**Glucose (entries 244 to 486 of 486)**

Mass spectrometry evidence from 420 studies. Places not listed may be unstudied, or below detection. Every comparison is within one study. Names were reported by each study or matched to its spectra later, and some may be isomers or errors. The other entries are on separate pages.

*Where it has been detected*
  CD8 CAR-T cells (Mus musculus) [1 study]
  feces (Mus musculus with Limosilactobacillus reuteri) [1 study]
  bronchoalveolar lavage fluid (Mus musculus) [1 study]
  bone marrow-derived macrophages (Mus musculus with Escherichia coli) [1 study]
  Pfa1 cells (Mus musculus) [1 study]
  extensor digitorum longus muscle (Mus musculus) [1 study]
  soleus muscle (Mus musculus) [1 study]
  lung tumor-derived cell lines (Mus musculus) [1 study]
  MPNST cell lines (Mus musculus) [1 study]
  gastrocnemius muscle (Mus musculus) [1 study]
  natural killer cells (Mus musculus) [1 study]
  astrocytes (Mus musculus) [1 study]
  small cell lung cancer cells (Mus musculus) [1 study]
  splenic Tfh cells (Mus musculus) [1 study]
  edible part (Musa acuminata) [1 study]
  cultured cells (Mycobacterium tuberculosis) [1 study]
  leaf (Nicotiana tabacum) [1 study]
  leaf (Nicotiana tabacum with Cucumber mosaic virus) [1 study]
  edible part (Ocimum basilicum) [1 study]
  leaf (Oryza sativa) [1 study]
  caryopsis (Oryza sativa) [1 study]
  grain (Oryza sativa) [1 study]
  whole plant (Oryza sativa) [1 study]
  rumen fluid (Ovis aries) [1 study]
  leaf (Panicum maximum) [1 study]
  fruit (Phoenix dactylifera) [1 study]
  infected red blood cells (Plasmodium falciparum with Homo sapiens) [1 study]
  leaf (Populus tremula x Populus tremuloides) [1 study]
  edible part (Prunus persica) [1 study]
  edible part (Pyrus communis) [1 study]
  acorn (Quercus ilex) [1 study]
  leaf (Quercus ilex) [1 study]
  root (Quercus ilex) [1 study]
  duodenum (Rattus norvegicus) [1 study]
  ileum (Rattus norvegicus) [1 study]
  placenta (Rattus norvegicus) [1 study]
  retina (Rattus norvegicus) [1 study]
  renal medulla (Rattus norvegicus) [1 study]
  esophageal epithelium (Rattus norvegicus) [1 study]
  gastrocnemius muscle (Rattus norvegicus) [1 study]
  heart (Rattus norvegicus) [1 study]
  kidney (Rattus norvegicus) [1 study]
  lung (Rattus norvegicus) [1 study]
  brown adipose tissue (Rattus norvegicus) [1 study]
  white adipose tissue (Rattus norvegicus) [1 study]
  right atrium (Rattus norvegicus) [1 study]
  bone mesenchymal stem cells (Rattus norvegicus) [1 study]
  cultured cells (Salmonella enterica subsp. enterica serovar Typhimurium) [1 study]
  cultured cells (Sinorhizobium meliloti) [1 study]
  ovary (Solanum lycopersicum) [1 study]
  seed (Solanum lycopersicum with Solanum pimpinellifolium) [1 study]
  edible part (Solanum lycopersicum) [1 study]
  fruit (Solanum lycopersicum) [1 study]
  edible part (Solanum tuberosum) [1 study]
  edible part (Spinacia oleracea) [1 study]
  cultured cells (Staphylococcus aureus) [1 study]
  cultured cells (Streptococcus gordonii) [1 study]
  cultured cells (Streptococcus mutans) [1 study]
  cultured cells (Streptococcus oralis) [1 study]
  kidney perfusate (Sus scrofa) [1 study]
  urine (Sus scrofa) [1 study]
  blood plasma (Sus scrofa) [1 study]
  cultured cells (Symbiodinium microadriaticum) [1 study]
  blood plasma (Tamiasciurus hudsonicus) [1 study]
  root (Thesium chinense) [1 study]
  haustorium (Thesium chinense) [1 study]
  cultured cells (Trypanosoma brucei brucei) [1 study]
  seed (Vigna unguiculata) [1 study]
  wine (Vitis vinifera) [1 study]
  tadpole (Xenopus tropicalis) [1 study]
  tail (Xenopus tropicalis) [1 study]
  whole tadpole (Xenopus tropicalis) [1 study]
  edible part (Zea mays) [1 study]
  leaf (Zea mays) [1 study]
  kernel (Zea mays) [1 study]
  feces (microbial community with Canis lupus familiaris) [1 study]
  feces (microbial community with Mus musculus) [1 study]
  cultured cells (microbial community) [1 study]

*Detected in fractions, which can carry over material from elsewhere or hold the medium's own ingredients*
  skeletal muscle, mitochondrial matrix (Mus musculus) [2 studies]
  skeletal muscle, extramitochondrial buffer (Mus musculus) [2 studies]
  culture medium (Mus musculus) [2 studies]
  cultured cells, culture medium (Acinetobacter johnsonii) [1 study]
  cultured cells, culture medium (Acinetobacter radioresistens) [1 study]
  egg, polar extract (Apis mellifera) [1 study]
  leaf, apoplastic fluid (Arabidopsis thaliana) [1 study]
  cultured cells, culture medium (Bacteroides fragilis with Bacteroides vulgatus with Bacteroides ovatus with Bacteroides dorei with Parabacteroides distasonis with Escherichia coli) [1 study]
  cultured cells, culture medium (Eggerthella lenta) [1 study]
  cultured cells, culture medium (Escherichia coli) [1 study]
  BeWo cells, culture medium (Homo sapiens) [1 study]
  HT-29 cells, culture medium (Homo sapiens) [1 study]
  Caco-2 cells, culture medium (Homo sapiens) [1 study]
  BT-474 cells, culture medium (Homo sapiens) [1 study]
  CAR-T cells, culture medium (Homo sapiens) [1 study]
  erythrocyte culture medium, culture medium (Homo sapiens) [1 study]
  erythrocyte culture medium, culture medium (Homo sapiens with Babesia divergens) [1 study]
  skeletal muscle, mitochondria (Mus musculus) [1 study]
  heart interstitial fluid, interstitial fluid (Mus musculus) [1 study]
  kidney interstitial fluid, interstitial fluid (Mus musculus) [1 study]
  liver interstitial fluid, interstitial fluid (Mus musculus) [1 study]
  lung interstitial fluid, interstitial fluid (Mus musculus) [1 study]
  reactor water, culture medium (microbial community) [1 study]

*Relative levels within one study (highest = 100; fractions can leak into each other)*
  Canis lupus familiaris: rectum 100, colon 58, ileum 40, duodenum 29
  Mus musculus: liver 100, lung 19, kidney 12, heart 9
  Mus musculus: liver interstitial fluid interstitial fluid 100, lung interstitial fluid interstitial fluid 22, kidney interstitial fluid interstitial fluid 14, heart interstitial fluid interstitial fluid 5

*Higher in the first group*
  human 786-M1A clear cell renal carcinoma metastatic cells cultured in Plasmax with 2.5% FBS vs human HK2 renal proximal tubule epithelial cells cultured in Plasmax with 2.5% FBS; 786-M1A ccRCC cells vs HK2 renal epithelial cells: 1.8-fold (n=12)
  human A375 melanoma cells; vemurafenib-resistant vs parental: 1.7-fold (n=4)
  FACS-sorted alveolar macrophages from bronchoalveolar lavage of adult mice; Tfam knockout vs wild type: 1.5-fold (n=3)
  blood plasma of non-obese diabetic (NOD) mice; type 1 diabetes (hyperglycemic) vs non-diabetic: 1.6-fold (n=30)
  EDTA blood plasma of 10-month-old male db/db mice vs EDTA blood plasma of 10-month-old male db/m mice; db/db diabetic vs db/m control, both at night (ZT17): 2.3-fold (n=3)
  blood plasma of BALB/c mice; BST204 100 mg/kg plus 5-FU vs 5-FU alone, in tumor-bearing mice: 1.8-fold (n=6)
  serum of adult mice; chronic 10% CCl4 vs olive oil control: 1.6-fold (n=6)
  serum of adult mice; acute 5% CCl4 (single dose) vs olive oil control: 1.5-fold (n=6)
  serum of human adults; sepsis-induced indirect ARDS vs non-ARDS controls: 2.1-fold (n=30)
  serum of human adults; sepsis-induced direct ARDS vs non-ARDS controls: 1.7-fold (n=30)
  serum of adults; type 2 diabetes mellitus vs healthy control: 2.2-fold (n=100)
  serum of male C57BL/6 STAM-model mice at 4 weeks of age; STZ plus high-fat diet (STAM) vs control at 4 weeks of age: 1.7-fold (n=5)
  serum of adult male CD2F1 mice bearing C26 colon carcinoma tumors; ad libitum vs isocaloric feeding, both non-cachectic C26: 2-fold (n=10)
  human BT-474 breast cancer cells; 40 µM Fasnall vs vehicle: 1.7-fold (n=3)
  human BT-474 breast cancer cells (intracellular metabolites); 40 uM Fasnall plus 5 mM dimethylmalonate vs 40 uM Fasnall alone: 2.2-fold (n=3)
  CD4+ T cells isolated from spleens of Fbxo7 LacZ mice and activated in culture with anti-CD3 and anti-CD28; Fbxo7 LacZ/LacZ mutant vs wild type, both activated for 48 h: 2.1-fold (n=6)
  activated splenic naive CD8+ T cells from male C57BL/6J mice, cultured with anti-CD3, anti-CD28 and IL-2 for 24 h; G6pd knockout vs G6pd control: 1.9-fold (n=3)
  cecal contents of male 129S6 mice fed a high-fat diet vs cecal contents of male C57BL/6J mice fed a high-fat diet; 129S6 vs C57BL/6J: 1.5-fold (n=6)
  cecum tissue of 8-week-old female C57BL/6J mice; ampicillin vs vehicle, both with mock gavage: 2.2-fold (n=5)
  cortex of microwave-fixed adult mice; streptozotocin-induced type 1 diabetes vs vehicle: 4.6-fold (n=7)
  Salmonella Typhimurium ATCC 14028 cells grown in Luria-Bertani medium; LPM virulence-inducing medium (4 h) vs LB rich medium: 2-fold (n=3)
  Salmonella enterica cells grown in M9 minimal medium; ridA Rid2 Rid7 triple knockout vs wild type: 2.1-fold (n=6)
  Saccharomyces cerevisiae cells grown in synthetic complete medium; GSH1 deletion vs wild type: 3.1-fold (n=5)
  Saccharomyces cerevisiae BY4743 cells; raffinose shift (about 8 h) vs glucose, wild type with empty vector: 8.8-fold (n=3)
  L4-L5 dorsal root ganglia of adult mice injected with AAV9-Pirt; PP2Cm conditional knockout vs control: 2.3-fold (n=6)
  dorsal vagal complex of microwave-fixed adult mice; streptozotocin-induced type 1 diabetes vs vehicle: 3.3-fold (n=8)
  lineage-depleted erythroid progenitor cells from E14.5 mouse fetal liver, expanded in culture; SHIN1 (48 h) vs vehicle: 2.1-fold (n=3)
  brain of embryonic day 10 mouse fetuses; maternal hyperglycemia (Akita dams) vs wild-type dams: 8.4-fold (n=3)
  heart of embryonic day 10 mouse fetuses; maternal hyperglycemia (Akita dams) vs wild-type dams: 5.3-fold (n=3)
  hippocampus of microwave-fixed adult mice; streptozotocin-induced type 1 diabetes vs vehicle: 3.7-fold (n=8)
  Schwann cells derived from human pluripotent stem cells; 30 mM glucose vs 5 mM glucose: 20-fold (n=4)
  human K562 cells; 1000 nM methotrexate (24 h) vs vehicle: 3.6-fold (n=10)
  human K562 cells cultured in RPMI; 100 nM folic acid vs 2,000 nM folic acid (6 days): 1.8-fold (n=4)
  human K562 cells; 100 nM folic acid vs 2000 nM folic acid: 1.8-fold (n=3)
  human K562 cells; SHIN1 (1.25 uM, 48 h) vs vehicle, both in 2000 nM folic acid: 3-fold (n=3)
  rosette leaves of 3-week-old Arabidopsis thaliana Col-0 (DR5 line) plants; drought for 12 days vs well-watered, wild type: 1.7-fold (n=5)
  liver of adult male and female C57BL/6J mice; high-fat diet vs normal chow diet: 2-fold (n=39)
  lungs of 10-week-old female db/db mice vs lungs of 10-week-old female WT C57BL/6J mice; db/db vs WT, both exposed to room air: 2.5-fold (n=8)
  lung of adult male C57BL/6 mice; ischemic acute kidney injury (24 h) vs sham surgery (24 h): 1.7-fold (n=10)
  lung of adult male C57BL/6 mice; ischemic acute kidney injury (7 days) vs sham surgery (7 days): 1.6-fold (n=6)
  mouse erythroleukemia (MEL) cells in culture; 100 nM folic acid for 1 day vs 2,000 nM folic acid: 1.7-fold (n=4)
  mouse erythroleukemia (MEL) cells in culture; 100 nM folic acid for 2 days vs 2,000 nM folic acid: 3.2-fold (n=4)
  mouse erythroleukemia (MEL) cells in culture; 100 nM folic acid for 4 days vs 2,000 nM folic acid: 2-fold (n=4)
  mouse erythroleukemia (MEL) cells in culture; 100 nM folic acid for 6 days vs 2,000 nM folic acid: 2.5-fold (n=3)
  mouse erythroleukemia (MEL) cells in culture; 100 nM folic acid for 8 days vs 2,000 nM folic acid: 2.8-fold (n=3)
  mouse erythroleukemia (MEL) cells; GF109203X vs vehicle, both at 100 nM folic acid: 3.3-fold (n=4)
  human OVCAR-5 cells; carboplatin-resistant vs parental: 3.3-fold (n=3)
  placenta of embryonic day 10 mouse fetuses; maternal hyperglycemia (Akita dams) vs wild-type dams: 10-fold (n=3)
  donated human platelet concentrates in plasma; 4 °C with agitation vs 22 °C with agitation, day 14 of storage: 1.7-fold (n=8)
  donated human platelet concentrates in plasma; 4 °C without agitation vs 22 °C with agitation, day 14 of storage: 1.7-fold (n=8)
  human red blood cells cultured in vitro; bilirubin (41 µM, 12 h) vs DMSO, infected cells: 9.6-fold (n=5)
  right ventricular free wall of adult male rats; SC144 vs vehicle, both in monocrotaline rats: 2.1-fold (n=10)
  roots of hydroponically grown Amaranthus caudatus plants; zinc sulfate (300 µmol/L, 1 week) vs untreated: 3.5-fold (n=3)
  seeds of cowpea (Vigna unguiculata); soaked 5 h vs control (unsoaked) seeds: 3.5-fold (n=3)
  seeds of cowpea (Vigna unguiculata); germinated 24 h (30 °C, 6 h light, 110% water) vs soaked 5 h: 3.7-fold (n=3)
  seeds of cowpea (Vigna unguiculata); 35 °C vs 25 °C germination, both dark and 80% water: 9-fold (n=3)
  seeds of cowpea (Vigna unguiculata); 35 °C vs 25 °C germination, both 12 h light and 140% water: 2.5-fold (n=3)
  seeds of Lens culinaris cv. Anicia; late (24 h) vs early (12 h) imbibition at 25°C: 17-fold (n=3)
  seeds of Lens culinaris cv. Anicia; late (24 h) vs early (8 h) imbibition at 30°C: 9.3-fold (n=3)
  shoots of Arabidopsis thaliana accession Col-0; nitrogen deficiency vs nitrogen sufficient, both well watered: 2.6-fold (n=6)
  shoots of Arabidopsis thaliana accession Col-0; combined drought and nitrogen deficiency vs well watered nitrogen sufficient: 2.7-fold (n=8)
  shoots of Arabidopsis thaliana accession Bur-0; nitrogen deficiency vs nitrogen sufficient, both well watered: 1.9-fold (n=7)
  shoots of Arabidopsis thaliana accession Bur-0; combined drought and nitrogen deficiency vs well watered nitrogen sufficient: 2-fold (n=7)
  shoots of Arabidopsis thaliana accession Cvi-0; nitrogen deficiency vs nitrogen sufficient, both well watered: 2-fold (n=7)
  skeletal muscle of BALB/c mice; BST204 100 mg/kg plus 5-FU vs 5-FU alone, in tumor-bearing mice: 1.7-fold (n=6)
  skeletal muscle of BALB/c mice; BST204 200 mg/kg plus 5-FU vs 5-FU alone, in tumor-bearing mice: 1.9-fold (n=6)
  small intestine of adult mice; cysteine-rich diet vs purified control diet: 5.7-fold (n=7)
  small cell lung cancer cells derived from Rb1/Trp53 floxed (RP) mouse tumours; ASCL1-high neuroendocrine floaters vs ASCL1-low non-neuroendocrine stickers: 3.8-fold (n=10)
  spleen of mice; 7 Gy irradiation vs not irradiated, both saline-infused: 2-fold (n=4)
  spleen of mice; 8 Gy irradiation vs not irradiated, both saline-infused: 2.4-fold (n=4)
  spleen of mice; 9 Gy irradiation vs not irradiated, both saline-infused: 2.2-fold (n=4)
  spleen of mice; 10 Gy irradiation vs not irradiated, both saline-infused: 2.1-fold (n=4); this study has 6 more such comparisons
  conditioned medium (exudate) of Arabidopsis thaliana T87 suspension cells; elf26 vs DMSO mock (6 h): 6.3-fold (n=7)
  urine from isolated normothermically perfused pig kidneys; 22 h cold ischemia vs no ischemia, urine from second hour of perfusion: 2.4-fold (n=6)
  whole stage 41 Xenopus tropicalis tadpoles; human IMPDH2 S160del overexpression vs uninjected: 1.8-fold (n=5)
  whole stage 41 Xenopus tropicalis tadpoles; human IMPDH2 S160del vs wild-type human IMPDH2 overexpression: 1.9-fold (n=5)
  young leaves of hydroponically grown Amaranthus caudatus plants; zinc sulfate (300 µmol/L, 1 week) vs untreated: 2.9-fold (n=3)

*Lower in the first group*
  human A375 melanoma cells; ranolazine vs no ranolazine in vemurafenib-resistant cells: 3.4-fold (n=4)
  human BIN-67 ovarian cancer cells; glucose deprivation (24 h) vs untreated: 67-fold (n=4)
  plasma of fasted young adult male mice of the global GHR knockout line; GHR knockout vs wild type: 2.6-fold (n=6)
  plasma of fasted young adult male mice of the Snell line; Snell dwarf vs normal: 2.1-fold (n=6)
  blood plasma of BALB/c mice; 5-FU vs untreated, in tumor-bearing mice: 1.5-fold (n=6)
  primary bone mesenchymal stem cells of young male rats cultured on titanium substrates; BPTES@MNT-coated titanium vs plain titanium: 3.4-fold (n=3)
  primary bone mesenchymal stem cells of young male rats cultured on titanium substrates; BPTES@MNT/PGA-coated titanium vs plain titanium: 2.6-fold (n=3)
  culture medium of human BT-474 breast cancer cells; 0.05 µM rotenone vs untreated (24 h): 2.3-fold (n=3)
  culture medium of human BT-474 breast cancer cells; 0.1 µM rotenone vs untreated (24 h): 2.2-fold (n=3)
  culture medium of human BT-474 breast cancer cells; 1 µM rotenone vs untreated (24 h): 2.1-fold (n=3)
  culture medium of human BT-474 breast cancer cells; 2 µM rotenone vs untreated (24 h): 2-fold (n=3)
  culture medium of human BT-474 breast cancer cells; 20 µM rotenone vs untreated (24 h): 1.8-fold (n=3)
  culture medium of human BT-474 breast cancer cells; 5 µM Fasnall vs vehicle: 2-fold (n=3)
  culture medium of human BT-474 breast cancer cells; 10 µM Fasnall vs vehicle: 1.8-fold (n=3)
  culture medium of human BT-474 breast cancer cells; 20 µM Fasnall vs vehicle: 1.6-fold (n=3)
  mature seeds (caryopses) of rice; cultivar Kasalath (indica) vs cultivar Nipponbare (japonica): 1.7-fold (n=4)
  CD8+ T cells purified from mouse spleen and stimulated with anti-CD3 for 72 h; Sirt2 knockout vs wild type: 3.7-fold (n=4)
  cecal content of cefoperazone-treated adult C57BL/6 mice; 30 h after C. difficile challenge vs before challenge: 3.2-fold (n=7)
  cecum content of 12-week-old mice; simplified microbiota colonization vs germ-free: 2.5-fold (n=8)
  caecal contents of adult male conventional C57BL/6J mice; restraint stress (collected immediately) vs naive: 1.9-fold (n=7)
  caecal contents of adult male conventional C57BL/6J mice; restraint stress (collected 45 min later) vs naive: 1.9-fold (n=7)
  luminal contents of the cecum of C57BL/6 mice; amoxicillin vs vehicle: 1.8-fold (n=6)
  cortex of mice; decapitation and cryopreservation vs focused microwave fixation: 47-fold (n=3)
  Salmonella Typhimurium ATCC 14028 cells grown in Luria-Bertani medium; LPM 20 h vs LPM 4 h: 2.2-fold (n=3)
  Salmonella enterica serovar Typhimurium cells grown in M9 minimal medium; ridA knockout vs wild type: 18-fold (n=6)
  cells of Staphylococcus aureus hVISA strain MM66; VISA mutant 2 vs parent strain MM66: quantified only in MM66 parent (n=3)
  cells of Staphylococcus aureus hVISA strain MM66; VISA mutant 3 vs parent strain MM66: 5.6-fold (n=3)
  cultured bloodstream-form Trypanosoma brucei brucei strain 427 cells; MIPS15 (1 µM, 5 h) vs DMSO: 3-fold (n=4)
  mouse Ift88-null kidney cells; Ift88 knockout vs Ift88 rescue: 7.6-fold (n=6)
  culture medium conditioned by activated mouse OT-I CD8+ T cells vs cell culture medium without cells, incubated for 48 h; medium after 48 h of activated T cell culture vs blank medium at 48 h: 1.9-fold (n=3)
  Tumor Interstitial Fluid Medium (TIFM) for culturing mouse pancreatic ductal adenocarcinoma cells; spent medium after 24 h with cells vs unspent medium, in TIFM: 3-fold (n=6)
  luminal contents of the distal small intestine of C57BL/6 mice; amoxicillin vs vehicle: 8.1-fold (n=6)
  dorsal vagal complex of mice; decapitation and cryopreservation vs focused microwave fixation: 26-fold (n=3)
  culture supernatant of human A+ erythrocyte cultures; Babesia divergens infection vs uninfected: 2.6-fold (n=4)
  lineage-depleted erythroid progenitor cells from E14.5 mouse fetal liver, expanded in culture; SHIN1 plus inosine vs SHIN1 alone (48 h): 2.3-fold (n=3)
  feces of healthy adult men; metformin vs control: 1.7-fold (n=20)
  stool of mice; 11 Gy irradiation vs not irradiated, both after saline infusion: 2.2-fold (n=4)
  hearts of aged (24-month-old) male C57BL/6J mice; LPS (1 mg/kg, 18 h) vs sham control: 1.9-fold (n=5)
  hippocampus of mice; decapitation and cryopreservation vs focused microwave fixation: 30-fold (n=3)
  kidney cortex of adult male C57BL/6 mice; TRACK transgenic vs wild type, both on regular chow: 2.9-fold (n=4)
  perfusate of isolated pig kidneys perfused normothermically with autologous whole blood; 60 min warm ischemia vs no ischemia, after 60 min of perfusion: 1.6-fold (n=6)
  perfusate of isolated pig kidneys perfused normothermically with autologous whole blood; 240 min vs baseline of perfusion, warm ischemia kidneys: 1.6-fold (n=6)
  whole 5 dpf zebrafish larvae (pools of 10); CID661578 (10 µM, 24 h) vs DMSO: 2.5-fold (n=6)
  leaves of 4-week-old Brassica nigra plants; methyl jasmonate vs mock-sprayed control: 2.5-fold (n=10)
  liver of adult male and female C57BL/6J mice; high-fat diet with 1.5% BHA vs high-fat diet alone: 2.5-fold (n=14)
  tumor tissue from people with fibrolamellar carcinoma vs liver tissue from people; primary fibrolamellar carcinoma vs adjacent non-malignant liver: 3.5-fold (n=6)
  leukodepleted packed red blood cells from healthy adult donors in ACD-A/AS-3 additive solution, cold-stored; 42 days of cold storage vs 1 day: 2.6-fold (n=6)
  right ventricular free wall of adult male rats; monocrotaline with vehicle vs control: 1.9-fold (n=10)
  human SEM B-ALL leukemia cells; I3IN002 vs DMSO: 1.9-fold (n=3)
  mitochondria isolated from skeletal muscle of female C57BL/6J mice, incubated in vitro with substrates; 20 min vs 0 min of incubation with 2.4 µM palmitic acid: 2.6-fold (n=5)
  mitochondria isolated from skeletal muscle of female C57BL/6J mice, incubated in vitro with substrates; 20 min vs 0 min of incubation with 9.6 µM palmitic acid: 4.1-fold (n=5)
  skeletal muscle of BALB/c mice; 5-FU vs untreated, in tumor-bearing mice: 1.6-fold (n=6)
  uterine fluid of Holstein dairy cows; cows with metritis vs matched cows without metritis, on the day of metritis diagnosis: 4.2-fold (n=52)

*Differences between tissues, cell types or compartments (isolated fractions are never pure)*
  intestinal contents of healthy adult dogs; colon vs ileum: 3.2-fold higher (n=6)
  Mus musculus; kidney vs liver: 26-fold lower (n=3)
  Mus musculus interstitial fluid; kidney vs heart interstitial fluid: 2-fold higher (n=8)
  Mus musculus; liver vs kidney: 32-fold higher (n=3)
  Mus musculus; liver vs heart: 9.6-fold higher (n=8)
  Mus musculus interstitial fluid; liver vs heart interstitial fluid: 13-fold higher (n=8)
  Mus musculus; lung vs heart: 2.2-fold higher (n=7)
  Mus musculus interstitial fluid; lung vs heart interstitial fluid: 6.2-fold higher (n=8)
  Mus musculus; tumor interstitial fluid vs plasma: 2.3-fold lower (n=14)